== Protein abundance in whole-cell lysates of poliovirus-infected human Huh7 cells (rows 1–297 of 1786) ==

Huh7 human hepatoma cells were infected with poliovirus, and total cell lysates were analysed. Poliovirus is a positive-strand RNA enterovirus. Its genome is translated from an internal ribosome entry site into a single polyprotein, which viral proteases cut into mature proteins. Viral protease cleavage of host factors such as eIF4G shuts down cap-dependent host translation.

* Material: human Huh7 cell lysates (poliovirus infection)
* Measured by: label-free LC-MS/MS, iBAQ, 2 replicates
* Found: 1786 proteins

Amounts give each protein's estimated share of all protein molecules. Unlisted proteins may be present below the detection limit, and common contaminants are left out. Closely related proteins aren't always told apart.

Rank,Gene name,Description,Matched species,Amount (%)
1,H2BC14/H2BC15/H2BC9/…,Histone H2B type 1-M,Homo sapiens,3.5
2,H4C1,Histone H4,Homo sapiens,2.6
3,TPM4,Tropomyosin alpha-4 chain,Homo sapiens,1.8
4,ENO1,Alpha-enolase,Homo sapiens,1.6
5,TUBB4B,Tubulin beta-4B chain,Homo sapiens,1.6
6,GAPDH,Glyceraldehyde-3-phosphate dehydrogenase,Homo sapiens,1.5
7,PPIA,Peptidyl-prolyl cis-trans isomerase A,Homo sapiens,1.4
8,ESD,S-formylglutathione hydrolase,Homo sapiens,1.4
9,TUBA1C,Tubulin alpha-1C chain,Homo sapiens,1.4
10,RPLP1,Large ribosomal subunit protein P1,Homo sapiens,1.4
11,EEF1A1/EEF1A1P5,Elongation factor 1-alpha 1,Homo sapiens,1.3
12,HNRNPA1/HNRNPA1L2,Heterogeneous nuclear ribonucleoprotein A1,Homo sapiens,1.3
13,VIM,Vimentin,Homo sapiens,1.3
14,GSTP1,Glutathione S-transferase P,Homo sapiens,1.3
15,UCHL1,Ubiquitin carboxyl-terminal hydrolase isozyme L1,Homo sapiens,1.2
16,HSPA8,Heat shock cognate 71 kDa protein,Homo sapiens,1.2
17,UBA52/UBC,Ubiquitin-ribosomal protein eL40 fusion protein,Homo sapiens,1
18,NPM1,Nucleophosmin,Homo sapiens,0.99
19,EIF5A/EIF5AL1,Eukaryotic translation initiation factor 5A-1,Homo sapiens,0.98
20,PTMA,Prothymosin alpha,Homo sapiens,0.96
21,PRDX1,Peroxiredoxin-1,Homo sapiens,0.95
22,PFN1,Profilin-1,Homo sapiens,0.89
23,P03300,Genome polyprotein,Poliovirus type 1,0.88
24,H3C15,Histone H3.2,Homo sapiens,0.87
25,H2AC7/H2AC14/H2AC12/…,Histone H2A type 1-D,Homo sapiens,0.85
26,ANXA2/ANXA2P2,Annexin A2,Homo sapiens,0.83
27,HSP90B1,Endoplasmin,Homo sapiens,0.8
28,HSPA5,Endoplasmic reticulum chaperone BiP,Homo sapiens,0.76
29,HSP90AA1,Heat shock protein HSP 90-alpha,Homo sapiens,0.76
30,S100A6,Protein S100-A6,Homo sapiens,0.75
31,ALDOA,Fructose-bisphosphate aldolase A,Homo sapiens,0.75
32,CFL1,Cofilin-1,Homo sapiens,0.72
33,P4HB,Protein disulfide-isomerase,Homo sapiens,0.65
34,RPLP2,Large ribosomal subunit protein P2,Homo sapiens,0.61
35,HSP90AB1,Heat shock protein HSP 90-beta,Homo sapiens,0.61
36,NCALD,Neurocalcin-delta,Homo sapiens,0.6
37,PKM,Pyruvate kinase PKM,Homo sapiens,0.59
38,HNRNPA2B1,Heterogeneous nuclear ribonucleoproteins A2/B1,Homo sapiens,0.54
39,YWHAZ,14-3-3 protein zeta/delta,Homo sapiens,0.53
40,H2AZ2/H2AZ1,Histone H2A.V,Homo sapiens,0.5
41,TPI1,Triosephosphate isomerase,Homo sapiens,0.49
42,YWHAE,14-3-3 protein epsilon,Homo sapiens,0.48
43,CKB,Creatine kinase B-type,Homo sapiens,0.48
44,YWHAB,14-3-3 protein beta/alpha,Homo sapiens,0.45
45,RPSA,Small ribosomal subunit protein uS2,Homo sapiens,0.44
46,PDIA3,Protein disulfide-isomerase A3,Homo sapiens,0.43
47,HSPB1,Heat shock protein beta-1,Homo sapiens,0.43
48,S100P,Protein S100-P,Homo sapiens,0.42
49,YWHAQ,14-3-3 protein theta,Homo sapiens,0.37
50,CDK1,Cyclin-dependent kinase 1,Homo sapiens,0.36
51,RPS8,Small ribosomal subunit protein eS8,Homo sapiens,0.36
52,S100A11,Protein S100-A11,Homo sapiens,0.35
53,VCP,Transitional endoplasmic reticulum ATPase,Homo sapiens,0.33
54,CALR,Calreticulin,Homo sapiens,0.33
55,RPS12,Small ribosomal subunit protein eS12,Homo sapiens,0.32
56,EIF4A1,Eukaryotic initiation factor 4A-I,Homo sapiens,0.32
57,TUBA1B,Tubulin alpha-1B chain,Homo sapiens,0.3
58,HSPA1B/HSPA1A,Heat shock 70 kDa protein 1B,Homo sapiens,0.3
59,GANAB,Neutral alpha-glucosidase AB,Homo sapiens,0.29
60,SERPINH1,Serpin H1,Homo sapiens,0.29
61,ERP29,Endoplasmic reticulum resident protein 29,Homo sapiens,0.29
62,PGAM1,Phosphoglycerate mutase 1,Homo sapiens,0.29
63,RPL18,Large ribosomal subunit protein eL18,Homo sapiens,0.29
64,PDIA6,Protein disulfide-isomerase A6,Homo sapiens,0.27
65,TUBB8,Tubulin beta-8 chain,Homo sapiens,0.27
66,EEF1D,Elongation factor 1-delta,Homo sapiens,0.27
67,F7,Coagulation factor VII,Homo sapiens,0.26
68,PEBP1,Phosphatidylethanolamine-binding protein 1,Homo sapiens,0.26
69,HNRNPC,Heterogeneous nuclear ribonucleoproteins C1/C2,Homo sapiens,0.25
70,HNRNPL,Heterogeneous nuclear ribonucleoprotein L,Homo sapiens,0.25
71,RPL19,Large ribosomal subunit protein eL19,Homo sapiens,0.24
72,ERH,Enhancer of rudimentary homolog,Homo sapiens,0.24
73,YWHAG,14-3-3 protein gamma,Homo sapiens,0.24
74,MARCKSL1,MARCKS-related protein,Homo sapiens,0.23
75,S100A10,Protein S100-A10,Homo sapiens,0.23
76,ACTB,Actin beta,Homo sapiens,0.23
77,TUBB,Tubulin beta chain,Homo sapiens,0.23
78,EEF2,Elongation factor 2,Homo sapiens,0.22
79,RAN,GTP-binding nuclear protein Ran,Homo sapiens,0.22
80,H2BC21/H2BC3/H2BC17/…,Histone H2B type 2-E,Homo sapiens,0.22
81,CLIC1,Chloride intracellular channel protein 1,Homo sapiens,0.22
82,HNRNPH1,Heterogeneous nuclear ribonucleoprotein H,Homo sapiens,0.21
83,PRKCSH,Glucosidase 2 subunit beta,Homo sapiens,0.21
84,RTN4,Reticulon-4,Homo sapiens,0.21
85,PRDX4,Peroxiredoxin-4,Homo sapiens,0.2
86,TUBB2B,Tubulin beta-2B chain,Homo sapiens,0.2
87,LDHA,L-lactate dehydrogenase A chain,Homo sapiens,0.2
88,CBX3,Chromobox protein homolog 3,Homo sapiens,0.2
89,RPS28,Small ribosomal subunit protein eS28,Homo sapiens,0.2
90,NAP1L1,Nucleosome assembly protein 1-like 1,Homo sapiens,0.2
91,RACK1,Small ribosomal subunit protein RACK1,Homo sapiens,0.19
92,RPS27A,Ubiquitin-ribosomal protein eS31 fusion protein,Homo sapiens,0.19
93,CNPY2,Protein canopy homolog 2,Homo sapiens,0.19
94,SLC25A3,Solute carrier family 25 member 3,Homo sapiens,0.19
95,HNRNPK,Heterogeneous nuclear ribonucleoprotein K,Homo sapiens,0.19
96,PGK1,Phosphoglycerate kinase 1,Homo sapiens,0.19
97,PCBP1,Poly(rC)-binding protein 1,Homo sapiens,0.18
98,RPS21,Small ribosomal subunit protein eS21,Homo sapiens,0.18
99,DNAJB2/ATP5F1A,DnaJ homolog subfamily B member 2,Homo sapiens,0.18
100,PDIA4,Protein disulfide-isomerase A4,Homo sapiens,0.18
101,CALM2,Calmodulin,Homo sapiens,0.18
102,MIF,Macrophage migration inhibitory factor,Homo sapiens,0.18
103,TAGLN2,Transgelin-2,Homo sapiens,0.17
104,FKBP1A,Peptidyl-prolyl cis-trans isomerase FKBP1A,Homo sapiens,0.17
105,HMGA2,High mobility group protein HMGI-C,Homo sapiens,0.17
106,RPS29,Small ribosomal subunit protein uS14,Homo sapiens,0.17
107,YBX1,Y-box-binding protein 1,Homo sapiens,0.17
108,CAPZB,F-actin-capping protein subunit beta,Homo sapiens,0.17
109,HNRNPD,Heterogeneous nuclear ribonucleoprotein D0,Homo sapiens,0.16
110,VDAC1,Non-selective voltage-gated ion channel VDAC1,Homo sapiens,0.16
111,EEF1G,Elongation factor 1-gamma,Homo sapiens,0.16
112,RPL22,Large ribosomal subunit protein eL22,Homo sapiens,0.16
113,ATP6V1A,V-type proton ATPase catalytic subunit A,Homo sapiens,0.16
114,RANBP1,Ran-specific GTPase-activating protein,Homo sapiens,0.16
115,AKR1C1,Aldo-keto reductase family 1 member C1,Homo sapiens,0.16
116,CCT2,T-complex protein 1 subunit beta,Homo sapiens,0.15
117,RPL36,Large ribosomal subunit protein eL36,Homo sapiens,0.15
118,SET/SETSIP,Protein SET,Homo sapiens,0.15
119,RPL7A,Large ribosomal subunit protein eL8,Homo sapiens,0.15
120,RPS27,Small ribosomal subunit protein eS27,Homo sapiens,0.15
121,MYL6,Myosin light polypeptide 6,Homo sapiens,0.15
122,CANX,Calnexin,Homo sapiens,0.15
123,CALU,Calumenin,Homo sapiens,0.15
124,H2AC6/H2AC25/H2AC4,Histone H2A type 1-C,Homo sapiens,0.14
125,H1-4,Histone H1.4,Homo sapiens,0.14
126,UGDH,UDP-glucose 6-dehydrogenase,Homo sapiens,0.14
127,SNRPF,Small nuclear ribonucleoprotein F,Homo sapiens,0.14
128,NUTF2,Nuclear transport factor 2,Homo sapiens,0.14
129,HNRNPAB,Heterogeneous nuclear ribonucleoprotein A/B,Homo sapiens,0.14
130,MYL12A/MYL12B/MYL9,Myosin regulatory light chain 12A,Homo sapiens,0.14
131,TXN,Thioredoxin,Homo sapiens,0.14
132,NME2,Nucleoside diphosphate kinase B,Homo sapiens,0.14
133,TBCA,Tubulin-specific chaperone A,Homo sapiens,0.14
134,ACTG1,Actin gamma 1,Homo sapiens,0.13
135,DBI,Acyl-CoA-binding protein,Homo sapiens,0.13
136,RPL3,Large ribosomal subunit protein uL3,Homo sapiens,0.13
137,CCT5,T-complex protein 1 subunit epsilon,Homo sapiens,0.13
138,RPL27A,Large ribosomal subunit protein uL15,Homo sapiens,0.13
139,RPN1,Dolichyl-diphosphooligosaccharide--protein glycosyltransferase subunit 1,Homo sapiens,0.13
140,HMGB1,High mobility group protein B1,Homo sapiens,0.12
141,NIPSNAP1,Protein NipSnap homolog 1,Homo sapiens,0.12
142,ALDH1A1,Aldehyde dehydrogenase 1A1,Homo sapiens,0.12
143,PARK7,Parkinson disease protein 7,Homo sapiens,0.12
144,SLC25A6,ADP/ATP translocase 3,Homo sapiens,0.12
145,RPN2,Dolichyl-diphosphooligosaccharide--protein glycosyltransferase subunit 2,Homo sapiens,0.12
146,LASP1,LIM and SH3 domain protein 1,Homo sapiens,0.12
147,RPL14,Large ribosomal subunit protein eL14,Homo sapiens,0.12
148,TXNDC5,Thioredoxin domain-containing protein 5,Homo sapiens,0.12
149,RPS23,Small ribosomal subunit protein uS12,Homo sapiens,0.12
150,NONO,Non-POU domain-containing octamer-binding protein,Homo sapiens,0.12
151,RPS15,Small ribosomal subunit protein uS19,Homo sapiens,0.12
152,PTGES3,Prostaglandin E synthase 3,Homo sapiens,0.12
153,RPL5,Large ribosomal subunit protein uL18,Homo sapiens,0.12
154,EBP,EBP cholestenol delta-isomerase,Homo sapiens,0.12
155,ACTR3,Actin-related protein 3,Homo sapiens,0.12
156,CTSD,Cathepsin D,Homo sapiens,0.11
157,ARF1,ADP-ribosylation factor 1,Homo sapiens,0.11
158,RPL13,Large ribosomal subunit protein eL13,Homo sapiens,0.11
159,ZC3HAV1L,Zinc finger CCCH-type antiviral protein 1-like,Homo sapiens,0.11
160,EIF6,Eukaryotic translation initiation factor 6,Homo sapiens,0.11
161,RPL10,Large ribosomal subunit protein uL16,Homo sapiens,0.11
162,MYDGF,Myeloid-derived growth factor,Homo sapiens,0.11
163,RPL15,Large ribosomal subunit protein eL15,Homo sapiens,0.11
164,WDR1,WD repeat-containing protein 1,Homo sapiens,0.11
165,FASN,Fatty acid synthase,Homo sapiens,0.11
166,RPS6,Small ribosomal subunit protein eS6,Homo sapiens,0.11
167,RPL30,Large ribosomal subunit protein eL30,Homo sapiens,0.1
168,TPM3,Tropomyosin alpha-3 chain,Homo sapiens,0.1
169,HSD17B10,3-hydroxyacyl-CoA dehydrogenase type-2,Homo sapiens,0.1
170,PGD/RND2,"6-phosphogluconate dehydrogenase, decarboxylating",Homo sapiens,0.1
171,NCL,Nucleolin,Homo sapiens,0.1
172,CKAP4,Cytoskeleton-associated protein 4,Homo sapiens,0.1
173,EIF3F,Eukaryotic translation initiation factor 3 subunit F,Homo sapiens,0.1
174,RPS24,Small ribosomal subunit protein eS24,Homo sapiens,0.1
175,CYCS,Cytochrome c,Homo sapiens,0.1
176,PPIB,Peptidyl-prolyl cis-trans isomerase B,Homo sapiens,0.1
177,PHB1,Prohibitin 1,Homo sapiens,0.1
178,RPL27,Large ribosomal subunit protein eL27,Homo sapiens,0.1
179,RPL38,Large ribosomal subunit protein eL38,Homo sapiens,0.1
180,RPL39P5/RPL39,Putative ribosomal protein eL39-like 5,Homo sapiens,0.099
181,SKP1,S-phase kinase-associated protein 1,Homo sapiens,0.098
182,RPL21,Large ribosomal subunit protein eL21,Homo sapiens,0.097
183,VDAC2,Non-selective voltage-gated ion channel VDAC2,Homo sapiens,0.096
184,ANXA1,Annexin A1,Homo sapiens,0.096
185,RPL7,Large ribosomal subunit protein uL30,Homo sapiens,0.096
186,RPL6,Large ribosomal subunit protein eL6,Homo sapiens,0.095
187,RAB1B,Ras-related protein Rab-1B,Homo sapiens,0.094
188,ARHGDIA,Rho GDP-dissociation inhibitor 1,Homo sapiens,0.094
189,FLNA,Filamin-A,Homo sapiens,0.093
190,RPS17,Small ribosomal subunit protein eS17,Homo sapiens,0.093
191,XRCC5,X-ray repair cross-complementing protein 5,Homo sapiens,0.092
192,HIGD1A/CLEC11A,"HIG1 domain family member 1A, mitochondrial",Homo sapiens,0.092
193,SH3BGRL3,SH3 domain-binding glutamic acid-rich-like protein 3,Homo sapiens,0.092
194,DSTN,Destrin,Homo sapiens,0.092
195,RPL23A,Large ribosomal subunit protein uL23,Homo sapiens,0.091
196,ATL3,Atlastin-3,Homo sapiens,0.091
197,TKT,Transketolase,Homo sapiens,0.091
198,CCT6A,T-complex protein 1 subunit zeta,Homo sapiens,0.09
199,GNB1,Guanine nucleotide-binding protein G(I)/G(S)/G(T) subunit beta-1,Homo sapiens,0.09
200,ATP5MF,"ATP synthase F(0) complex subunit f, mitochondrial",Homo sapiens,0.09
201,TUBB6,Tubulin beta-6 chain,Homo sapiens,0.089
202,RPL32,Large ribosomal subunit protein eL32,Homo sapiens,0.088
203,TCP1,T-complex protein 1 subunit alpha,Homo sapiens,0.088
204,TPT1,Translationally-controlled tumor protein,Homo sapiens,0.088
205,RPS14,Small ribosomal subunit protein uS11,Homo sapiens,0.087
206,AGRN/PLOD2,Agrin,Homo sapiens,0.086
207,HNRNPA3,Heterogeneous nuclear ribonucleoprotein A3,Homo sapiens,0.086
208,LMNB1,Lamin-B1,Homo sapiens,0.085
209,RHOC,Rho-related GTP-binding protein RhoC,Homo sapiens,0.085
210,ACTN4,Alpha-actinin-4,Homo sapiens,0.084
211,EEF1B2,Elongation factor 1-beta,Homo sapiens,0.084
212,PSMC4,26S proteasome regulatory subunit 6B,Homo sapiens,0.084
213,MTX2,Metaxin-2,Homo sapiens,0.083
214,BANF1,Barrier-to-autointegration factor,Homo sapiens,0.082
215,SLC26A3/MDH2,Chloride anion exchanger,Homo sapiens,0.082
216,PCBP2,Poly(rC)-binding protein 2,Homo sapiens,0.082
217,RPL24,Large ribosomal subunit protein eL24,Homo sapiens,0.082
218,DDX39B,Spliceosome RNA helicase DDX39B,Homo sapiens,0.081
219,HYOU1,Hypoxia up-regulated protein 1,Homo sapiens,0.08
220,MYH9,Myosin-9,Homo sapiens,0.08
221,RPL8,Large ribosomal subunit protein uL2,Homo sapiens,0.08
222,DDOST,Dolichyl-diphosphooligosaccharide--protein glycosyltransferase 48 kDa subunit,Homo sapiens,0.08
223,RAB6A/RAB6B,Ras-related protein Rab-6A,Homo sapiens,0.079
224,GCHFR/PRDX3,GTP cyclohydrolase 1 feedback regulatory protein,Homo sapiens,0.079
225,RAB7A,Ras-related protein Rab-7a,Homo sapiens,0.079
226,AHCY,Adenosylhomocysteinase,Homo sapiens,0.079
227,CYB5B,Cytochrome b5 type B,Homo sapiens,0.078
228,SSR4,Translocon-associated protein subunit delta,Homo sapiens,0.078
229,PRPF19,Pre-mRNA-processing factor 19,Homo sapiens,0.075
230,CCT4,T-complex protein 1 subunit delta,Homo sapiens,0.075
231,RPL12,Large ribosomal subunit protein uL11,Homo sapiens,0.075
232,ACTR2,Actin-related protein 2,Homo sapiens,0.074
233,RPLP0/RPLP0P6,Large ribosomal subunit protein uL10,Homo sapiens,0.074
234,RPL34,Large ribosomal subunit protein eL34,Homo sapiens,0.074
235,CAPZA1,F-actin-capping protein subunit alpha-1,Homo sapiens,0.073
236,ANXA5,Annexin A5,Homo sapiens,0.073
237,ARRB1,Beta-arrestin-1,Homo sapiens,0.072
238,RPL13A,Large ribosomal subunit protein uL13,Homo sapiens,0.072
239,GNAT1,Guanine nucleotide-binding protein G(t) subunit alpha-1,Homo sapiens,0.071
240,RPL17,Large ribosomal subunit protein uL22,Homo sapiens,0.071
241,PCNA,Proliferating cell nuclear antigen,Homo sapiens,0.071
242,VDAC3,Non-selective voltage-gated ion channel VDAC3,Homo sapiens,0.07
243,PPP1CA,Serine/threonine-protein phosphatase PP1-alpha catalytic subunit,Homo sapiens,0.07
244,CMPK1,UMP-CMP kinase,Homo sapiens,0.069
245,PPA1,Inorganic pyrophosphatase,Homo sapiens,0.069
246,MAPRE1,Microtubule-associated protein RP/EB family member 1,Homo sapiens,0.069
247,CCT7,T-complex protein 1 subunit eta,Homo sapiens,0.068
248,TMEM109,Voltage-gated monoatomic cation channel TMEM109,Homo sapiens,0.068
249,SPTAN1,"Spectrin alpha chain, non-erythrocytic 1",Homo sapiens,0.068
250,PDLIM1,PDZ and LIM domain protein 1,Homo sapiens,0.068
251,STMN1,Stathmin,Homo sapiens,0.067
252,RPS26/RPS26P11,Small ribosomal subunit protein eS26,Homo sapiens,0.066
253,RPL18A,Large ribosomal subunit protein eL20,Homo sapiens,0.066
254,FLI1,Friend leukemia integration 1 transcription factor,Homo sapiens,0.066
255,RPL10A,Large ribosomal subunit protein uL1,Homo sapiens,0.065
256,NES,Nestin,Homo sapiens,0.065
257,HNRNPM,Heterogeneous nuclear ribonucleoprotein M,Homo sapiens,0.065
258,TXNDC17,Thioredoxin domain-containing protein 17,Homo sapiens,0.065
259,RPS18,Small ribosomal subunit protein uS13,Homo sapiens,0.065
260,CCT8,T-complex protein 1 subunit theta,Homo sapiens,0.065
261,RBBP4,Histone-binding protein RBBP4,Homo sapiens,0.064
262,DBN1,Drebrin,Homo sapiens,0.064
263,HSPA4,Heat shock 70 kDa protein 4,Homo sapiens,0.064
264,SRSF3,Serine/arginine-rich splicing factor 3,Homo sapiens,0.064
265,RPL4,Large ribosomal subunit protein uL4,Homo sapiens,0.064
266,PRDX6,Peroxiredoxin-6,Homo sapiens,0.064
267,GNB2,Guanine nucleotide-binding protein G(I)/G(S)/G(T) subunit beta-2,Homo sapiens,0.063
268,ST13/ST13P4/ST13P5,Hsc70-interacting protein,Homo sapiens,0.063
269,PAICS,Bifunctional phosphoribosylaminoimidazole carboxylase/phosphoribosylaminoimidazole succinocarboxamide synthetase,Homo sapiens,0.062
270,RPL11,Large ribosomal subunit protein uL5,Homo sapiens,0.062
271,HDGF,Hepatoma-derived growth factor,Homo sapiens,0.061
272,DPP3,Dipeptidyl peptidase 3,Homo sapiens,0.061
273,ATIC,Bifunctional purine biosynthesis protein ATIC,Homo sapiens,0.061
274,FLNC,Filamin-C,Homo sapiens,0.061
275,SEC13,Protein SEC13 homolog,Homo sapiens,0.061
276,RPL35,Large ribosomal subunit protein uL29,Homo sapiens,0.06
277,RPS3,Small ribosomal subunit protein uS3,Homo sapiens,0.06
278,RPS19,Small ribosomal subunit protein eS19,Homo sapiens,0.06
279,ATP1A1,Sodium/potassium-transporting ATPase subunit alpha-1,Homo sapiens,0.06
280,FTL,Ferritin light chain,Homo sapiens,0.059
281,CALD1,Caldesmon,Homo sapiens,0.059
282,SRP9,Signal recognition particle 9 kDa protein,Homo sapiens,0.059
283,CSE1L,Exportin-2,Homo sapiens,0.059
284,SQSTM1,Sequestosome-1,Homo sapiens,0.059
285,DPY30,Protein dpy-30 homolog,Homo sapiens,0.059
286,FBXO2,F-box only protein 2,Homo sapiens,0.058
287,CAP1,Adenylyl cyclase-associated protein 1,Homo sapiens,0.058
288,FAU,Ubiquitin-like FUBI-ribosomal protein eS30 fusion protein,Homo sapiens,0.058
289,TARDBP,TAR DNA-binding protein 43,Homo sapiens,0.058
290,RPS3A,Small ribosomal subunit protein eS1,Homo sapiens,0.058
291,DHCR24,Delta(24)-sterol reductase,Homo sapiens,0.058
292,RCN2,Reticulocalbin-2,Homo sapiens,0.057
293,SNU13,NHP2-like protein 1,Homo sapiens,0.057
294,PSMA4,Proteasome subunit alpha type-4,Homo sapiens,0.057
295,PA2G4,Proliferation-associated protein 2G4,Homo sapiens,0.056
296,SYNCRIP,Heterogeneous nuclear ribonucleoprotein Q,Homo sapiens,0.056
297,HSPA6/HSPA7,Heat shock 70 kDa protein 6,Homo sapiens,0.056

The poliovirus genome polyprotein ranks among the most abundant proteins in the lysate. Around it are the histones, glycolytic enzymes, tubulins and chaperones typical of cultured cells. Values are each protein's share of the total iBAQ signal in the sample, not absolute amounts.